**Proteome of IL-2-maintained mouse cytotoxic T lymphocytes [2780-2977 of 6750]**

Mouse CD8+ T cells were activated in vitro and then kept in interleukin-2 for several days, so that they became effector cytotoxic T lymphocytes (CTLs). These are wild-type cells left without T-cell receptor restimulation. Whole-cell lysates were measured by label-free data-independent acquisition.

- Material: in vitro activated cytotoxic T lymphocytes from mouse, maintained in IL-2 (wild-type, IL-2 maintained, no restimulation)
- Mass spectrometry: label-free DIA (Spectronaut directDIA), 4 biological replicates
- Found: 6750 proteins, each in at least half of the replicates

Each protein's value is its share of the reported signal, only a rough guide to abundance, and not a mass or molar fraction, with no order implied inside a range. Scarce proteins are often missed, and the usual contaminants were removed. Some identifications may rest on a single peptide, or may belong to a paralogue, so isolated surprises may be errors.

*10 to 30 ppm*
- Abcb7 – Iron-sulfur clusters transporter ABCB7, mitochondrial
- Abi3 – ABI gene family member 3
- Acsl3 – Fatty acid CoA ligase Acsl3
- Actr10 – Actin-related protein 10
- Ado – 2-aminoethanethiol dioxygenase
- Adprs – ADP-ribosylhydrolase ARH3
- Afg3l1 – Mitochondrial inner membrane m-AAA protease component AFG3L1
- Akr1e2 – 1,5-anhydro-D-fructose reductase
- Akr7a2 – Aflatoxin B1 aldehyde reductase member 2
- Akt2 – RAC-beta serine/threonine-protein kinase
- Ankle2 – Ankyrin repeat and LEM domain-containing protein 2
- Ankzf1 – tRNA endonuclease ANKZF1
- Araf – Serine/threonine-protein kinase A-Raf
- Arap1 – Arf-GAP with Rho-GAP domain, ANK repeat and PH domain-containing protein 1
- Arfgef1 – Brefeldin A-inhibited guanine nucleotide-exchange protein 1
- Armc6 – Armadillo repeat-containing protein 6
- Armc8 – Armadillo repeat-containing protein 8
- Aspscr1 – Tether containing UBX domain for GLUT4
- Atad2 – ATPase family AAA domain-containing protein 2
- Atad2b – ATPase family, AAA domain containing 2B
- Atp5mk – ATP synthase F(0) complex subunit k, mitochondrial
- Bcap29 – B-cell receptor-associated protein 29
- Ccdc25 – Coiled-coil domain-containing protein 25
- Ccna2 – Cyclin-A2
- Ccnb1 – G2/mitotic-specific cyclin-B1
- Cd3d – T-cell surface glycoprotein CD3 delta chain
- Cdk7 – Cyclin-dependent kinase 7
- Cdk9 – Cyclin-dependent kinase 9
- Cdkn2aip – CDKN2A-interacting protein
- Celsr1 – Cadherin EGF LAG seven-pass G-type receptor 1
- Chd1l – Chromodomain-helicase-DNA-binding protein 1-like
- Chd2 – Chromodomain-helicase-DNA-binding protein 2
- Chtf18 – Chromosome transmission fidelity protein 18 homolog
- Ciao1 – Probable cytosolic iron-sulfur protein assembly protein CIAO1
- Clpp – ATP-dependent Clp protease proteolytic subunit, mitochondrial
- Cog1 – Conserved oligomeric Golgi complex subunit 1
- Commd3 – COMM domain-containing protein 3
- Crebbp – Histone lysine acetyltransferase CREBBP
- Crem – cAMP-responsive element modulator
- Ctsw – Cathepsin W
- Dbr1 – Lariat debranching enzyme
- Dbt – Lipoamide acyltransferase component of branched-chain alpha-keto acid dehydrogenase complex, mitochondrial
- Dcaf7 – DDB1- and CUL4-associated factor 7
- Decr1 – 2,4-dienoyl-CoA reductase [(3E)-enoyl-CoA-producing], mitochondrial
- Dennd4c – DENN domain-containing protein 4C
- Dglucy – D-glutamate cyclase, mitochondrial
- Eipr1 – EARP and GARP complex-interacting protein 1
- Emc8 – ER membrane protein complex subunit 8
- Emilin2 – EMILIN-2
- Eogt – EGF domain-specific O-linked N-acetylglucosamine transferase
- Eppk1 – Epiplakin
- Fam114a2 – Protein FAM114A2
- Fam98a – Protein FAM98A
- Fis1 – Mitochondrial fission 1 protein
- Flot1 – Flotillin-1
- Fxr2 – RNA-binding protein FXR2
- Fxyd5 – FXYD domain-containing ion transport regulator 5
- Galk2 – N-acetylgalactosamine kinase
- Galnt2 – Polypeptide N-acetylgalactosaminyltransferase 2
- Gatm – Glycine amidinotransferase, mitochondrial
- Gba1 – Lysosomal acid glucosylceramidase
- Gga1 – ADP-ribosylation factor-binding protein GGA1
- Gins3 – DNA replication complex GINS protein PSF3
- Gla – Alpha-galactosidase A
- Gnpda2 – Glucosamine-6-phosphate deaminase 2
- Gsdmd – Gasdermin-D
- Gtf2e1 – General transcription factor IIE subunit 1
- Gtf3c3 – General transcription factor IIIC, polypeptide 3
- Guk1 – Guanylate kinase
- Gys1 – Glycogen [starch] synthase, muscle
- Hacd3 – Very-long-chain (3R)-3-hydroxyacyl-CoA dehydratase 3
- Heatr5b – HEAT repeat-containing protein 5B
- Hmmr – Hyaluronan mediated motility receptor
- Hnrnph3 – Heterogeneous nuclear ribonucleoprotein H3
- Hypk – Huntingtin-interacting protein K
- Iah1 – Isoamyl acetate-hydrolyzing esterase 1 homolog
- Igf2bp3 – Insulin-like growth factor 2 mRNA-binding protein 3
- Il2rb – Interleukin-2 receptor subunit beta
- Il2rg – Cytokine receptor common subunit gamma
- Ints5 – Integrator complex subunit 5
- Ints6 – Integrator complex subunit 6
- Ints8 – Integrator complex subunit 8
- Irf2bpl – Probable E3 ubiquitin-protein ligase IRF2BPL
- Isy1 – Pre-mRNA-splicing factor ISY1 homolog
- Ivd – Isovaleryl-CoA dehydrogenase, mitochondrial
- Jaml – Junctional adhesion molecule-like
- Kif21b – Kinesin-like protein KIF21B
- Krt19 – Keratin, type I cytoskeletal 19
- Krt8 – Keratin, type II cytoskeletal 8
- Krtcap2 – Dolichyl-diphosphooligosaccharide--protein glycosyltransferase subunit KCP2
- Lcmt1 – Leucine carboxyl methyltransferase 1
- Lipe – Hormone-sensitive lipase
- Lrch3 – DISP complex protein LRCH3
- Lrrc41 – Leucine-rich repeat-containing protein 41
- LRWD1 – Leucine-rich repeat and WD repeat-containing protein 1
- Madd – MAP kinase-activating death domain protein
- Mak16 – Protein MAK16 homolog
- Map7d1 – MAP7 domain-containing protein 1
- Mgat1 – Alpha-1,3-mannosyl-glycoprotein 2-beta-N-acetylglucosaminyltransferase
- Mgat2 – Alpha-1,6-mannosyl-glycoprotein 2-beta-N-acetylglucosaminyltransferase
- Mpdu1 – Mannose-P-dolichol utilization defect 1 protein
- Mpst – 3-mercaptopyruvate sulfurtransferase
- Mrpl21 – Large ribosomal subunit protein bL21m
- Mrpl40 – Large ribosomal subunit protein mL40
- Mrps23 – Small ribosomal subunit protein mS23
- Mrps34 – Small ribosomal subunit protein mS34
- Msmo1 – Methylsterol monooxygenase 1
- Msra – Mitochondrial peptide methionine sulfoxide reductase
- Naglu – Alpha-N-acetylglucosaminidase
- Napg – Gamma-soluble NSF attachment protein
- Ndufa2 – NADH dehydrogenase [ubiquinone] 1 alpha subcomplex subunit 2
- Ndufa4 – Cytochrome c oxidase subunit NDUFA4
- Ndufs4 – NADH dehydrogenase [ubiquinone] iron-sulfur protein 4, mitochondrial
- Ndufs8 – NADH dehydrogenase [ubiquinone] iron-sulfur protein 8, mitochondrial
- Nedd8 – Ubiquitin-like protein NEDD8
- Nfil3 – Nuclear factor interleukin-3-regulated protein
- Ngdn – Neuroguidin
- Nol9 – Polynucleotide 5'-hydroxyl-kinase NOL9
- Nptn – Neuroplastin
- Nrbp1 – Nuclear receptor-binding protein
- Nsd2 – Histone-lysine N-methyltransferase NSD2
- Nxn – Nucleoredoxin
- Otud6b – Deubiquitinase OTUD6B
- Pcid2 – PCI domain-containing protein 2
- Pdxdc1 – Pyridoxal-dependent decarboxylase domain-containing protein 1
- Pex14 – Peroxisomal membrane protein PEX14
- Pfdn4 – Prefoldin subunit 4
- Phox2b – Paired mesoderm homeobox protein 2B
- Pigk – GPI-anchor transamidase
- Pklr – Pyruvate kinase PKLR
- Plekhh1 – Pleckstrin homology domain-containing family H member 1
- Plgrkt – Plasminogen receptor (KT)
- Polr1c – DNA-directed RNA polymerases I and III subunit RPAC1
- Polr1e – DNA-directed RNA polymerase I subunit RPA49
- Ppm1b – Protein phosphatase 1B
- Ppp2r5a – Serine/threonine-protein phosphatase 2A 56 kDa regulatory subunit alpha isoform
- Prkag1 – 5'-AMP-activated protein kinase subunit gamma-1
- Prkar2a – cAMP-dependent protein kinase type II-alpha regulatory subunit
- Prkcd – Protein kinase C delta type
- Prpf38b – Pre-mRNA-splicing factor 38B
- Pxn – Paxillin
- Rab31 – Ras-related protein Rab-31
- Rab44 – Ras-related protein Rab-44
- Racgap1 – Rac GTPase-activating protein 1
- Rap2b – Ras-related protein Rap-2b
- Rasa3 – Ras GTPase-activating protein 3
- Rbm42 – RNA-binding protein 42
- Rel – Proto-oncogene c-Rel
- Rgs14 – Regulator of G-protein signaling 14
- Riok1 – Serine/threonine-protein kinase RIO1
- Rngtt – mRNA-capping enzyme
- Rpa3 – Replication protein A 14 kDa subunit
- Rwdd1 – RWD domain-containing protein 1
- Scpep1 – Retinoid-inducible serine carboxypeptidase
- Sdad1 – Protein SDA1 homolog
- Sdcbp – Syntenin-1
- Sec16a – Protein transport protein Sec16A
- Sec24d – SEC24 homolog D, COPII coat complex component
- Serpinb1a – Leukocyte elastase inhibitor A
- Sfxn3 – Sideroflexin-3
- Sigmar1 – Sigma non-opioid intracellular receptor 1
- Sil1 – Nucleotide exchange factor SIL1
- Snx27 – Sorting nexin-27
- Sptlc1 – Serine palmitoyltransferase 1
- Srd5a3 – Polyprenal reductase
- Srp19 – Signal recognition particle 19 kDa protein
- Srpk2 – SRSF protein kinase 2
- Sumo2 – Small ubiquitin-related modifier 2
- Surf6 – Surfeit locus protein 6
- Svil – Supervillin
- Tarbp1 – tRNA (guanosine(18)-2'-O)-methyltransferase TARBP1
- Timm9 – Mitochondrial import inner membrane translocase subunit Tim9
- Tm9sf1 – Transmembrane 9 superfamily member 1
- Tmem167a – Protein kish-A
- Tmem30a – Cell cycle control protein 50A
- Tmem97 – Sigma intracellular receptor 2
- Tnfrsf18 – Tumor necrosis factor receptor superfamily member 18
- Tnpo2 – Transportin-2
- Top3b – DNA topoisomerase 3-beta-1
- Tpp1 – Tripeptidyl-peptidase 1
- Trac – T-cell receptor alpha chain constant
- Trim56 – E3 ubiquitin-protein ligase TRIM56
- Trip11 – Thyroid hormone receptor interactor 11
- Tsg101 – Tumor susceptibility gene 101 protein
- Ttc27 – Tetratricopeptide repeat protein 27
- Tut1 – Speckle targeted PIP5K1A-regulated poly(A) polymerase
- Twf1 – Twinfilin-1
- Uba7 – Ubiquitin-like modifier-activating enzyme 7
- Ube2s – Ubiquitin-conjugating enzyme E2 S
- Ubxn7 – UBX domain-containing protein 7
- Upf3b – UPF3 regulator of nonsense transcripts homolog B (yeast)
- Usp19 – Ubiquitin carboxyl-terminal hydrolase 19
- Utp25 – U3 small nucleolar RNA-associated protein 25 homolog
- Vamp2 – Vesicle-associated membrane protein 2
- Vps33b – Vacuolar protein sorting-associated protein 33B
- Washc5 – WASH complex subunit 5
- Zfp36l2 – mRNA decay activator protein ZFP36L2
- Zzef1 – Zinc finger ZZ-type and EF-hand domain-containing protein 1